Mus musculus Smc4 – Structural maintenance of chromosomes protein 4 [Q8CG47]

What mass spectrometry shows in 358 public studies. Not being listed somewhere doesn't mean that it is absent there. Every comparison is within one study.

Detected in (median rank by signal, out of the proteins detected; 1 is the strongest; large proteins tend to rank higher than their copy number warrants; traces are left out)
* MH22a cells	no. 55 of 6300 (1 study)
* E0771 cells	no. 110 of 6000 (1 study)
* NSC-34 cells	no. 120 of 6300 (1 study)
* lymph node T cells	no. 150 of 7000 (1 study)
* CT26 cells	no. 84 of 2100 (1 study)
* ML-1 cells	no. 160 of 7000 (1 study)
* B16-F10 cells	no. 180 of 7400 (1 study)
* spermatocytes	no. 180 of 7000 (1 study)
* Th2 cells	no. 240 of 7200 (2 studies, 230 to 250)
* B16 cells	no. 210 of 5600 (1 study)
* N9 microglia	no. 250 of 6300 (1 study)
* blood progenitor cells	no. 310 of 8300 (1 study)
* embryo head	no. 290 of 7400 (1 study)
* activated splenocytes	no. 240 of 5000 (1 study)
* spermatogonia	no. 280 of 5900 (2 studies, 210 to 340)
* LLC cells	no. 270 of 5500 (1 study)
* bone marrow pro/pre-B cells	no. 240 of 4200 (1 study)
* Hoxb8-FL cells	no. 210 of 2600 (1 study)
* muscle stem cells	no. 370 of 6900 (1 study)
* MutuDC cells	no. 360 of 6400 (1 study)
* spinal cord macrophages	no. 420 of 8400 (1 study)
* posterior presomitic mesoderm	no. 400 of 7400 (1 study)
* anterior presomitic mesoderm	no. 420 of 7500 (1 study)
* T-cell blasts	no. 330 of 4100 (1 study)
* somites	no. 470 of 7500 (1 study)
* cytotoxic T cells	no. 450 of 6600 (5 studies, 300 to 600)
* muscle satellite cells	no. 300 of 2700 (1 study)
* bone marrow monocytes	no. 370 of 4100 (1 study)
* immortalized macrophages	no. 410 of 4900 (1 study)
* lung tumor-derived cells	no. 260 of 1800 (1 study)
* bone marrow inflammatory monocytes	no. 520 of 6700 (1 study)
* neocortex	no. 470 of 5100 (1 study)
* AML cells	no. 500 of 5600 (1 study)
* head	no. 520 of 5800 (1 study)
* Th17 cells	no. 470 of 4600 (2 studies, 45 to 890)
* reticulocytes	no. 310 of 2000 (1 study)
* cortical astrocytes	no. 570 of 6500 (1 study)
* MPC3 cells	no. 400 of 2500 (1 study)
* CD8+ T cells	no. 660 of 6500 (15 studies, middle half 440 to 1400)
* Ba/F3 cells	no. 580 of 4900 (3 studies, 360 to 620)
* CLU177 cells	no. 550 of 4100 (1 study)
* CD4+ T cells	no. 730 of 7100 (7 studies, 260 to 1900)
* T cells	no. 680 of 6100 (3 studies, 320 to 920)
* spinal cord neural stem cells	no. 650 of 5400 (1 study)
* embryonic cerebral cortex	no. 700 of 6200 (2 studies, 190 to 1200)
* lineage-negative bone marrow cells	no. 590 of 4000 (1 study)
* gastruloids	no. 660 of 5000 (1 study)
* fibroblasts	no. 760 of 6400 (2 studies, 590 to 930)
* MEF cells	no. 690 of 5100 (1 study)
* kidney medullary cells	no. 630 of 4200 (1 study)
* thymus	no. 880 of 7800 (3 studies, 670 to 960)
* Pfa1 embryonic fibroblasts	no. 440 of 1900 (1 study)
* bone marrow	no. 680 of 4400 (4 studies, 200 to 970)
* induced regulatory T cells	no. 630 of 3800 (1 study)
* bone marrow neutrophils	no. 660 of 4000 (3 studies, 430 to 1900)
* embryonic stem cells	no. 740 of 4900 (26 studies, middle half 520 to 950)
* colon epithelial cells	no. 820 of 5800 (4 studies, 580 to 2800)
* KPK cells	no. 660 of 3700 (1 study)
* LM3 cells	no. 820 of 5800 (1 study)
* neural stem cells	no. 700 of 4000 (3 studies, 460 to 960)
* mIMCD-3 cells	no. 800 of 5100 (2 studies, 460 to 1100)
* RAW264.7 cells	no. 840 of 5100 (4 studies, 280 to 1500)
* NIH-3T3 cells	no. 840 of 4900 (7 studies, 250 to 1200)
* pluripotent stem cells	no. 1000 of 7000 (1 study)
* activated CD4+ T cells	no. 850 of 4600 (2 studies, 520 to 1200)
* pre-B cells	no. 700 of 3000 (2 studies, 330 to 1100)
* spleen	no. 1100 of 7500 (9 studies, middle half 660 to 1600)
* RIL-175 cells	no. 570 of 1900 (1 study)
* hematopoietic progenitor cells	no. 1100 of 6600 (1 study)
* RAW264.7 cells (Mus musculus with Streptococcus suis)	no. 690 of 2800 (1 study)
* Pfa1 cells	no. 830 of 4100 (1 study)
* preCFU-E bone marrow progenitors	no. 880 of 4400 (1 study)
* KP-1 cells	no. 800 of 3600 (1 study)
* preMegE bone marrow progenitors	no. 880 of 4200 (1 study)
* retinal progenitor cells	no. 930 of 4700 (1 study)
* colon epithelium (Mus musculus with Citrobacter rodentium)	no. 1100 of 6300 (1 study)
* leukemia stem cells	no. 1100 of 6100 (2 studies, 970 to 1200)
* C2C12 cells	no. 1200 of 7200 (1 study)
* blood basophils	no. 860 of 3700 (1 study)
* J774A.1 cells	no. 1100 of 5900 (1 study)
* bone marrow-derived macrophages	no. 1100 of 6100 (7 studies, 180 to 3500)
* embryonic fibroblasts	no. 1000 of 5000 (25 studies, middle half 520 to 1400)
* cortical projection neurons	no. 560 of 1400 (1 study)
* fetal liver HSPCs	no. 920 of 3800 (1 study)
* cortical cultures (Mus musculus with Human alphaherpesvirus 1)	no. 980 of 4100 (1 study)
* neural progenitor cells	no. 750 of 2400 (3 studies, 270 to 830)
* lung neutrophils	no. 970 of 4000 (2 studies, 700 to 1200)
* tail tendon	no. 740 of 2300 (1 study)
* γδT17 cells	no. 1200 of 6100 (1 study)
* embryo	no. 1200 of 5400 (2 studies, 520 to 1800)
* lung tumor	no. 1100 of 5000 (2 studies, 240 to 2000)
* Neuro-2a cells	no. 1200 of 5200 (4 studies, 950 to 1400)
* colon (Mus musculus with Citrobacter rodentium)	no. 1100 of 4700 (1 study)
* BMA3.1A7 cells	no. 1200 of 5500 (1 study)
* synovial fluid cells	no. 940 of 3100 (1 study)
* neuroblastoma tumor	no. 1500 of 8200 (2 studies, 940 to 2100)
* femur	no. 1400 of 6200 (1 study)
* cardiac outflow tract	no. 1400 of 6200 (1 study)
* primary myoblasts	no. 1200 of 5000 (2 studies, 900 to 1500)
* bone marrow stromal cells	no. 490 of 800 (1 study)
* lung adenocarcinoma cells	no. 1300 of 5500 (1 study)
* cortical cultures	no. 920 of 2700 (2 studies, 620 to 1200)
* activated T cells	no. 850 of 2300 (1 study)
* late 2-cell embryo	no. 1300 of 5200 (2 studies)
* testis	no. 1500 of 6600 (6 studies, 420 to 3200)
* late 1-cell embryo	no. 1300 of 5200 (2 studies, 1200 to 1400)
* cancer-associated fibroblasts	no. 1400 of 5500 (1 study)
* back skin	no. 1100 of 3600 (1 study)
* MIN6 cells	no. 1400 of 5600 (2 studies, 360 to 2400)
* CGR8 cells	no. 1400 of 6000 (1 study)
* preosteoclasts	no. 1400 of 5600 (1 study)
* granulosa cells	no. 1100 of 3200 (1 study)
* forearm bone	no. 1500 of 6400 (1 study)
* germinal vesicle oocytes	no. 1200 of 3800 (2 studies, 1100 to 1300)
* monocytic MDSCs	no. 820 of 1900 (1 study)
* intestinal organoids	no. 1300 of 4600 (3 studies, 630 to 1900)
* inhibitory forebrain neurons	no. 1200 of 3800 (1 study)
* cortical neurons (Mus musculus with West Nile virus)	no. 1300 of 4800 (1 study)
* pelvis	no. 1500 of 6100 (1 study)
* MII oocytes	no. 1400 of 5200 (2 studies, 1300 to 1500)
* round spermatids	no. 1500 of 6100 (2 studies, 710 to 2300)
* tenocytes	no. 1500 of 6200 (1 study)
* blood myeloid cells	no. 1500 of 6000 (1 study)
* Hoxb8 progenitor cells	no. 1400 of 4800 (1 study)
* pancreatic cancer organoids	no. 1400 of 5100 (1 study)
* bEnd.3 cells	no. 1500 of 5300 (2 studies, 1200 to 1700)
* full-grown oocytes	no. 1100 of 3200 (2 studies, 1100 to 1200)
* oocytes	no. 1200 of 3600 (5 studies, 950 to 1800)
* immortalized bone marrow-derived macrophages	no. 1400 of 4400 (5 studies, 1000 to 1800)
* iKras PDAC cells	no. 1500 of 5100 (1 study)
* cardiac endothelial cells	no. 1000 of 2100 (1 study)
* B cells	no. 1800 of 6500 (3 studies, 230 to 4500)
* blastocyst	no. 1400 of 4300 (4 studies, 1200 to 1900)
* IMG microglial cells	no. 1900 of 7700 (2 studies, 1400 to 2500)
* 8-cell embryo	no. 1400 of 3900 (2 studies, 1300 to 1500)
* GT1-7 cells	no. 1400 of 3700 (1 study)
* spleen B cells	no. 1700 of 5900 (2 studies)
* small cell lung cancer cells	no. 1700 of 5700 (1 study)
* Hepa 1-6 cells	no. 2000 of 7800 (1 study)
* mast cells	no. 1900 of 6600 (1 study)
* cortical neurons	no. 1700 of 5800 (6 studies, 740 to 5100)
* mini-oocytes	no. 1800 of 6000 (1 study)
* pancreatic epithelial cells	no. 1800 of 5400 (1 study)
* natural killer cells	no. 1700 of 4600 (1 study)
* naive CD4+ T cells	no. 1600 of 4200 (2 studies)
* Hoxb8-derived neutrophils	no. 1600 of 3900 (1 study)
* AML12 cells	no. 1600 of 4100 (3 studies, 1500 to 2100)
* BV-2 cells	no. 2000 of 6200 (3 studies, 1300 to 2300)
* calvaria	no. 1800 of 4600 (1 study)
* ovary	no. 2200 of 6900 (2 studies, 1500 to 2800)
* hepatoma cells	no. 2400 of 8600 (1 study)
* jejunum	no. 1900 of 5400 (3 studies, 1700 to 3300)
* activated B cells	no. 2400 of 7800 (2 studies, 1500 to 3300)
* lung fibroblasts	no. 2300 of 7100 (1 study)
* pancreatic cancer cells	no. 2300 of 7100 (1 study)
* cecal submucosal edema	no. 1300 of 2100 (1 study)
* macrophages	no. 2200 of 5500 (2 studies, 1800 to 2500)
* forepaw	no. 1700 of 3500 (1 study)
* bone marrow-derived dendritic cells	no. 1700 of 3200 (1 study)
* pericytes	no. 2200 of 5000 (1 study)
* cortical thymic epithelial cells	no. 1700 of 2900 (1 study)
* osteoclasts	no. 1900 of 3400 (1 study)
* ileum	no. 2500 of 6100 (1 study)
* colon	no. 2900 of 8200 (4 studies, 350 to 3900)
* spinal cord stem cell cultures	no. 2300 of 4900 (1 study)
* small intestine	no. 2600 of 6000 (2 studies, 2200 to 3000)
* alveolar macrophages	no. 2100 of 4000 (1 study)
* naive CD8+ T cells	no. 2300 of 4700 (2 studies, 2100 to 2600)
* kidney	no. 3000 of 7500 (4 studies, 2100 to 7200)
* small intestine epithelium	no. 2300 of 4200 (2 studies, 1900 to 2600)
* Hoxb8-derived macrophages	no. 2300 of 4300 (1 study)
* lens	no. 2000 of 3200 (1 study)
* intestinal epithelial cells	no. 3100 of 7300 (1 study)
* Paneth cells	no. 2600 of 4600 (1 study)
* Paneth cells (Mus musculus with Salmonella enterica)	no. 2700 of 4600 (1 study)
* NCU10K cells	no. 2400 of 3600 (1 study)
* brain	no. 3300 of 6800 (4 studies, 1400 to 5900)
* lung	no. 3500 of 7400 (4 studies, 2200 to 5700)
* paw skin	no. 3400 of 6900 (2 studies, 3200 to 3500)
* intestine	no. 3600 of 7600 (3 studies, 1400 to 4800)
* heart	no. 3000 of 4900 (3 studies, 2000 to 3300)
* proximal colon	no. 3300 of 5900 (1 study)
* distal colon	no. 3400 of 6000 (1 study)
* stomach	no. 3900 of 7700 (2 studies, 3200 to 4500)
* peritoneal macrophages	no. 3700 of 6800 (1 study)
* visceral adipose tissue	no. 4200 of 8700 (1 study)
* gastric epithelial cells	no. 3000 of 4400 (1 study)
* liver	no. 3700 of 6500 (11 studies, middle half 1500 to 4500)
* brown adipose tissue	no. 4100 of 7900 (1 study)
* skin fibroblasts	no. 3700 of 5400 (1 study)
* hippocampal neurons	no. 4500 of 8000 (1 study)
* skeletal muscle	no. 4100 of 6500 (3 studies, 1500 to 4200)
* splenic red pulp macrophages	no. 4100 of 6400 (1 study)
* subcutaneous adipose tissue	no. 4800 of 8700 (1 study)
* liver sinusoidal endothelial cells	no. 4200 of 6500 (1 study)
* large intestine	no. 4500 of 7300 (1 study)
* gonadal white adipocytes	no. 4700 of 7600 (1 study)
* primary neurons	no. 5600 of 9200 (1 study)

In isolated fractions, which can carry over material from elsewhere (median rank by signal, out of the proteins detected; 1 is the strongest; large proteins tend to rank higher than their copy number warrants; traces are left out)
* embryonic fibroblasts, chromatin gradient fraction 2	no. 55 of 1900 (1 study)
* embryonic stem cells, mitotic chromosomes	no. 85 of 3100 (1 study)
* embryonic fibroblasts, chromatin gradient fraction 3	no. 58 of 990 (1 study)
* embryonic fibroblasts, chromatin gradient fraction 4	no. 130 of 1900 (1 study)
* MH-S cells, extracellular vesicles	no. 230 of 4300 (1 study)
* J774 macrophages, light membranes	no. 190 of 3100 (1 study)
* early differentiated embryonic stem cells, chromatin	no. 260 of 4200 (1 study)
* brain endothelial cells, extracellular vesicles	no. 300 of 4900 (1 study)
* epiblast stem cells, chromatin	no. 280 of 4000 (1 study)
* embryonic stem cells, nuclear extract	no. 310 of 3200 (2 studies, 300 to 310)
* SCLC cells, extracellular vesicles	no. 260 of 2300 (1 study)
* neocortex, 80S ribosomes	no. 270 of 2200 (1 study)
* embryonic stem cells, chromatin	no. 360 of 3500 (5 studies, 160 to 1000)
* pluripotent stem cells, chromatin	no. 630 of 5600 (1 study)
* C2C12 cells, nucleus	no. 780 of 5800 (1 study)
* embryonic stem cells, cytosol	no. 610 of 3300 (1 study)
* C2C12 cells, cytoplasm	no. 900 of 6900 (1 study)
* pancreas, soluble fraction	no. 690 of 4000 (1 study)
* stem cells, chromatin	no. 760 of 4300 (1 study)
* neocortex, polysomes	no. 530 of 2000 (1 study)
* embryonic stem cells, nucleus	no. 780 of 4200 (3 studies, 540 to 850)
* induced regulatory T cells, cell surface	no. 590 of 2400 (1 study)
* bone marrow, cytoplasm	no. 1200 of 7300 (1 study)
* T-cell blasts, T-cell immunological synaptosomes	no. 830 of 3300 (1 study)
* mesothelial cells, cytosol	no. 950 of 4200 (1 study)
* hepatic stellate cells, cytosol	no. 830 of 3100 (1 study)
* bone marrow neutrophils, neutrophil extracellular traps	no. 1100 of 4600 (1 study)
* E0771 LM2 cells, plasma membrane	no. 960 of 3300 (1 study)
* small intestinal epithelial cells, cytosol	no. 1200 of 4900 (1 study)
* bone marrow, membranes	no. 1900 of 8500 (1 study)

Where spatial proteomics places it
* nucleus	RAW264.7 cells

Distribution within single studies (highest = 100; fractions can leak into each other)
* thymus 100, spleen 2
* BV-2 cells 100, microglia 3, cultured microglia 1
* bone marrow 100, spleen 74, small intestine 20, stomach 12, down to gonadal adipose tissue 7
* fractions of 4T1 cells: large extracellular vesicles 100, small extracellular vesicles 95, blebbisomes 78, 2800 g pellet 57, down to motile vesicles 13

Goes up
* primary B cells from mouse lymph nodes, activated in culture; LPS + IL-4 stimulation vs naive: 11× (n=3)
* primary B cells from mouse lymph nodes; activated vs naive: 8.4× (n=3)
* CD19+ B cells sorted from lymph nodes of adult C57BL/6 mice; LPS and IL-4 (24 h) vs naive: 2.9× (n=3)
* B cells purified from lymph nodes of adult C57BL/6 mice; anti-CD40 (40 h) vs naive: 8.5× (n=3)
* B cells purified from lymph nodes of adult C57BL/6 mice; anti-CD40 + IL-4 (40 h) vs naive: 25× (n=3)
* B cells purified from lymph nodes of adult C57BL/6 mice; anti-IgM (40 h) vs naive: 32× (n=3)
* B cells purified from lymph nodes of adult C57BL/6 mice; anti-IgM + anti-CD40 (40 h) vs naive: 31× (n=3); this study has 2 more such comparisons
* CD8+ T cells from wild-type mice; CD3/CD28 stimulation for 48 h vs not stimulated, Foxk1 knockout: 6.3× (n=4)
* EpCAM+ colonic epithelial cells sorted from distal colon of C57BL/6 mice; wild-type C. rodentium-attached cells (6 dpi) vs uninfected: 1.9× (n=3)
* EpCAM+ colonic epithelial cells sorted from distal colon of C57BL/6 mice; CRM12 C. rodentium-attached cells (6 dpi) vs uninfected: 1.8× (n=3)
* astrocytes cultured from postnatal cerebral cortex of C57BL/6J mice; EGF + bFGF vs bFGF alone (10-day culture): 2.5× (n=4)
* chromatin purified by SPACE from 46C mouse embryonic stem cells; 2i + LIF medium vs serum + LIF medium: 1.6× (n=2)
* immortalized mouse macrophages with CRISPR MARCKS knockout; LPS (6 h) vs untreated, in MARCKS knockout cells: 1.6× (n=3)
* intestinal epithelial cells isolated from the colon of mice; wild-type Citrobacter rodentium infection vs uninfected: 1.9× (n=2)
* isolated glomeruli of mice; anti-THSD7A IgG vs control IgG, in wild-type mice: 1.9× (n=7)
* whole lenses of postnatal day 30 C57BL/6J mice vs whole lenses of postnatal day 1 C57BL/6J mice; postnatal day 30 vs postnatal day 1, wild type: 1.7× (n=3)
* liver of mice; CDAHFD vs regular chow: 2.1× (n=6)
* liver of male C57BL/6 mice; CCl4 vs olive oil control: 3.6× (n=3)
* cytoplasmic fraction of livers from 3-month-old C57BL/6 mice; hepatocyte-specific Atg7 knockout vs control: 6.1×
* oocytes isolated from mouse ovaries; postnatal day 5 vs day 2: 1.6× (n=6)
* sorted blood reticulocytes of mice; Ube2h conditional knockout (Vav1-Cre) vs wild type: 1.4× (n=3)
* sorted blood reticulocytes of mice; Maea conditional knockout (Vav1-Cre) vs wild type: 1.6× (n=2)
* flow-sorted splenic CD4+ T cells from Plasmodium chabaudi-infected mice at day 6 of infection; activated (CD11a-positive) vs control (CD11a-negative) CD4+ T cells, in wild-type mice: 6.8× (n=3)
* flow-sorted splenic CD4+ T cells from Plasmodium chabaudi-infected mice at day 6 of infection; activated (CD11a-positive) vs control (CD11a-negative) CD4+ T cells, in P2rx7 knockout mice: 5.7× (n=3)

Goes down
* splenic B cells from Cd23-cre mice activated for 24 h on CD40L-expressing feeder cells with IL-4; Eif4a1 knockout vs wild type: 1.9× (n=3)
* primary B cells from mouse lymph nodes, activated in culture; rapamycin vs no rapamycin, both with anti-IgM + anti-CD40 + IL-4: 3.3× (n=3)
* primary B cells from mouse lymph nodes; MYCi361 vs untreated, both activated: 2.6× (n=3)
* primary CD4+ T cells from mice transduced with an empty vector; CD3/CD28 activation for 48 h vs non-stimulated, empty vector: 1.6× (n=4)
* ribosome-associated proteins enriched by RAPIDASH from mouse E14 embryonic stem cells vs ribosome-containing sucrose cushion pellet from mouse E14 embryonic stem cells; RAPIDASH eluate vs sucrose cushion pellet: 1.4× (n=3)
* mini-gut organoids grown from mouse Lgr5+ intestinal stem cells in Matrigel; differentiated enterocyte-like state (Wnt inhibition with IWP-2) vs crypt-like state (Wnt stimulation with CHIR99021): 2.4× (n=3)
* mini-gut organoids grown in Matrigel from mouse Lgr5+ intestinal stem cells; differentiated (Wnt inhibition, IWP-2) vs crypt-like (Wnt stimulation, CHIR99021): 2.3× (n=3)
* liver of male C57BL/6 mice; NPLC0393 vs no NPLC0393, both with CCl4: 2.5× (n=3)
* cytoplasmic fraction of livers from 3-month-old C57BL/6 mice; p62 T352A knock-in vs p62 wild type, both with hepatocyte Atg7 knockout: 6.5×
* quiescent primary lung fibroblasts from mice, grown to confluence in culture; 32 °C vs 37 °C, both in 350 mOsm/l medium: 1.4× (n=2)
* macrophages differentiated in culture from mouse Hoxb8 progenitors with M-CSF; LPS (100 ng/ml, 24 h) vs untrained: 1.5× (n=4)
* macrophages differentiated in culture from mouse Hoxb8 progenitors with M-CSF; poly(I:C) (10 µg/ml, 24 h) vs untrained: 1.6× (n=4)
* cultured primary mouse mast cells; IgE and IL-4 vs untreated: 1.5× (n=4)
* cultured primary mouse mast cells; IL-4 and IL-33 vs untreated: 1.5× (n=4)
* cultured primary mouse mast cells; IgE, IL-4 and IL-33 vs untreated: 1.7× (n=4)
* allograft tumors of mouse melanoma cells grown in C57BL/6 mice; Ndufs4 knockout vs non-targeting control: 1.7× (n=4)
* oocyte-like cells (mini-oocytes) induced in culture from mouse embryonic stem cells vs fully grown oocytes collected from ovaries of mice; 4F mini-oocytes (day 21) vs in vivo fully grown oocytes: 1.9× (n=3)
* oocyte-like cells (mini-oocytes) induced in culture from mouse embryonic stem cells vs fully grown oocytes collected from ovaries of mice; 8F mini-oocytes (day 21) vs in vivo fully grown oocytes: 2.1× (n=3)
* purified monocytic myeloid-derived suppressor cells differentiated ex vivo from bone marrow of C57BL/6 mice vs ex vivo differentiated bone marrow-derived myeloid cells of C57BL/6 mice cultured in B16F0-MCSF conditioned medium; monocytic MDSC vs TAM: 2.2× (n=3)
* neocortex lysate of CD-1 mice; E15.5 vs E14: 2.5× (n=3)
* neocortex lysate of CD-1 mice; P0 vs E17: 7.1× (n=3)
* polysome fraction from neocortex of CD-1 mice; E17 vs E15.5: 3.1× (n=3)
* primary myoblasts isolated from mouse gastrocnemius muscle and expanded in culture; ERK inhibitor (24 h) vs DMSO: 8.9× (n=3)
* phagosomes isolated from RAW264.7 mouse macrophages; IFN-γ activation vs resting: 1.9× (n=3)
* spleen of C57BL/6J mice; 4 weeks vs 1 week of age: 2.2× (n=10)
* spleen of C57BL/6J mice; 8 weeks vs 4 weeks of age: 1.9× (n=10)

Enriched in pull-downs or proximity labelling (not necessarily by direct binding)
* mitotic lysate pellet of metaphase-arrested mouse E14Tg2a embryonic stem cells; flow-sorted mitotic chromosomes vs mitotic lysate pellet: 5.8× (n=3)
* anti-NCAPH2 antibody (Bethyl A302-276A) pull-downs from mouse E14 embryonic stem cells; anti-NCAPH2 antibody pull-down vs rabbit IgG control: 250× (n=4)
* anti-FLAG pull-downs from mouse E14 embryonic stem cells; Ncaph2-FLAG pull-down vs untagged control: 28× (n=4)
* streptavidin pull-downs after antibody-targeted ProtA-Turbo biotinylation in mouse embryonic stem cells; H3K9me3-targeted ProtA-Turbo vs IgG-targeted control, in Suv39h wild-type cells: 2.1× (n=2)
* RIME antibody pull-downs from mouse Neuro-2a cells; anti-ARGLU1 pull-down vs IgG, both vehicle-treated: 21× (n=2)

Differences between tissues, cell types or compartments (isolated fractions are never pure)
* extracellular vesicles from mouse 4T1 breast cancer cells; MoVes vs small EVs: 5.9× lower (n=3)
* extracellular vesicles from mouse 4T1 breast cancer cells; MoVes vs large EVs: 8.2× lower (n=3)
* Mus musculus; villi vs crypts, both pair-fed: 2.6× lower (n=7)
* mouse neural stem cells; nucleus vs cytosol: 1.9× lower (n=4)
* Mus musculus; pDC vs cDC1: 2.7× lower (n=4)
* Mus musculus; pDC vs cDC2: 2.7× lower (n=4)
* Mus musculus T-cell blasts; TIS vs parental cell lysate: 2.2× lower (n=3)
* Mus musculus T-cell blasts; exosomes vs parental cell lysate: 4× lower (n=3)
* Mus musculus T-cell blasts; exosomes vs parental cell lysate: 3.8× lower (n=3)
* Mus musculus; thymus vs spleen: 45× higher (n=3)